Vacuolar proton pump subunit B (ATP6V1B2), Equus caballus

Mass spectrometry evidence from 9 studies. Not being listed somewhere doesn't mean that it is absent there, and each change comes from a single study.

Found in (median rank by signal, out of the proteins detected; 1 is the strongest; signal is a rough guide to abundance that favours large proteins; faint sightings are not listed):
  synovial fluid [#170 of 670 (1 study)]
  myofibroblasts [#490 of 3200 (1 study)]
  dental pulp [#400 of 880 (1 study)]
  right ventricle [#1100 of 4600 (1 study)]
  articular cartilage [#1000 of 3000 (1 study)]
  left atrium [#1000 of 3100 (3 studies, 990 to 1500)]
  deep digital flexor tendon [#1200 of 3900 (1 study)]
  right atrium [#1200 of 3900 (2 studies, 970 to 1500)]
  common digital extensor tendon [#1200 of 3800 (1 study)]
  superficial digital flexor tendon [#1400 of 4600 (1 study)]
  left ventricle [#1500 of 3600 (2 studies, 1300 to 1700)]
  endometrium [#1200 of 2000 (1 study)]